Rattus norvegicus Rhoj – Protein Rhoj [Q5RJS2]

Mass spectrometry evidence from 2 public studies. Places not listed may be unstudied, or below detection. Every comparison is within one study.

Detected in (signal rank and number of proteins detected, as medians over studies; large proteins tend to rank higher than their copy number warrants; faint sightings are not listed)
bone marrow mesenchymal stromal cells  rank 3700 of 7300 (1 study)

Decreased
3 days of differentiation vs undifferentiated myoblasts [membrane-enriched fraction of rat L6 myoblast cell line differentiated into myotubes]: 1.8-fold (n=3)
7-day myotubes vs undifferentiated myoblasts [membrane-enriched fraction of rat L6 myoblast cell line differentiated into myotubes]: 2.2-fold (n=3)